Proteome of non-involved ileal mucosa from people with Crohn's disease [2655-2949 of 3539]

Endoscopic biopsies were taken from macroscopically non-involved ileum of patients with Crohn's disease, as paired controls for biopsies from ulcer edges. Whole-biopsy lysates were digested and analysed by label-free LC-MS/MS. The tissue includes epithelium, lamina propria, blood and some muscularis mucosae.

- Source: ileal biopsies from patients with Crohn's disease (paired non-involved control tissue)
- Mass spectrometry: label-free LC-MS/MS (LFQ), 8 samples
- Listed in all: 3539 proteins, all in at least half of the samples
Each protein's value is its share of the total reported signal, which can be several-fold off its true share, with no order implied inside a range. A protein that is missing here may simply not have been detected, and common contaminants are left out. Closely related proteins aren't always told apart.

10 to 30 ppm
- ABCB10
- ABHD3
- ABRAXAS2
- ACAP1
- ADGRG7
- ADRM1
- AKAP9
- ALCAM
- ALDH1L2
- ALG2
- ANKRD44
- ANO9
- ARG2
- ARGLU1
- ARHGAP4
- ARHGAP45
- ARMT1
- ARSA
- ASMTL
- ATAD3B
- ATP6V0A1
- ATXN2L
- BAG5
- BAG6
- BCO1
- BCS1L
- BET1L
- BLMH
- BST1
- C4B
- C8B
- CAPN7
- CAPN9
- CARM1
- CARS2
- CCDC186
- CCDC22
- CCS
- CD14
- CD5L
- CDA
- CELA3A
- CENPV
- CFHR1
- CFI
- CFL2
- CHCHD4
- CHMP6
- CIAO1
- CIRBP
- CLPB
- CMC1
- COA4
- COG1
- CPSF3
- CRLF3
- CRYBG1
- CSPG4
- CSTF2
- CTBS
- CTSH
- CUX1
- CXADR
- CYP4F11
- DENND4C
- DIDO1
- DNAJB6
- DNAJC7
- DOCK7
- DOP1B
- DST
- EFEMP2
- EIF2A
- EIF2AK2
- EIF2B1
- ENAH
- ENSA
- EXOC1
- FAM107B
- FBLIM1
- FDX1
- FERMT1
- FILIP1L
- FMO1
- FNBP1L
- FNDC3A
- FYB1
- GAPVD1
- GATAD2A
- GATD1
- GBP4
- GCDH
- GCNT3
- GDPD3
- GIMAP7
- GLA
- GNL1
- GNPAT
- HBS1L
- HMGCS1
- HTATSF1
- HTT
- IFITM3/IFITM1/IFITM2
- IFT25
- IGFBP2
- IGHD
- IGHV6-1
- ITGB3
- KPNA1
- LAMTOR2
- LMF2
- LSM14A
- LSR
- LUC7L3
- LYPLAL1
- LZTFL1
- MAIP1
- MAP1B
- MAP2K1
- MAP2K3
- MAP2K6
- MAPK14
- MDK
- MECR
- MGAT1
- MLYCD
- MMAA
- MRC1
- MRPL24
- MRPL28
- MRPL4
- MRPL40
- MRPL46
- MT-ND5
- MTIF2
- NADK2
- NCBP2
- NCEH1
- NCSTN
- NDC1
- NDRG2
- NDRG3
- NEK7
- NFS1
- NHEJ1
- NHSL3
- NOP2
- NQO2
- NRP1
- NUB1
- NUDT19
- NUDT2
- NUP153
- NUP88
- OXSM
- PABPC4
- PDHX
- PDPR
- PDS5A
- PECAM1
- PFAS
- PFDN4
- PFDN5
- PGAM5
- PHYHIPL
- PIP4K2A
- PIP4K2C
- PKLR
- PNPLA6
- POLR2C
- PPID
- PRKAR2B
- PRP4K
- PRPF31
- PRPF4
- PRRC2C
- PTK7
- PTRH2
- PURB
- PYM1
- RAB11FIP3
- RAB3D
- RAB4A
- RAB4B
- RBM4
- RBP5
- RDH13
- RDX
- RELA
- RHEB
- RNASE1
- S100A16
- SAFB2
- SARG
- SARS2
- SDCBP
- SF3A2
- SGSH
- SH3BGRL2
- SIGMAR1
- SKIC8
- SLC25A46
- SLC31A1
- SLC35A4
- SLC44A1
- SLC9A1
- SMAP
- SMARCA2
- SNF8
- SNRPC
- SNX17
- SNX27
- SORBS2
- SRPK1
- STAG2
- STARD10
- STAT2
- STING1
- STK39
- SYNPO
- SYP
- TACC1
- TDP2
- THOC3
- TIMMDC1
- TMEM165
- TMEM87B
- TNFAIP2
- TNPO3
- TPPP
- TREH
- TRIOBP
- TRIP11
- TXNDC12
- USP47
- VAV1
- VAV2
- VPS53
- VWA1
- VWA8
- WARS2
- YME1L1
- ZRANB2

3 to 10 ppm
- ABCA8
- ABCB11
- ADNP
- ALDH4A1
- BAG3
- C8A
- CAMK1
- CCDC124
- CDKN1B
- CERT1
- CPSF2
- CYFIP2
- CYP2D6
- DMAP1
- DPP9
- FTSJ3
- GALNT2
- GGA1
- GRSF1
- GSDME
- HMGN5
- HSBP1
- MARK2
- MCM4
- METAP2
- MICU1
- MRPL41
- MRPL57
- MRPS17
- NHERF2
- OSBPL8
- PAF1
- PM20D2
- PPBP
- PPIL4
- PRKG1
- PTGR2
- RAB25
- RBBP9
- RBP4
- RIC8A
- RP2
- SDSL
- SLTM
- SP100
- THBS1
- TMF1
- TNFAIP8
- TTC19
- UACA
- UBE2L6
- XPO7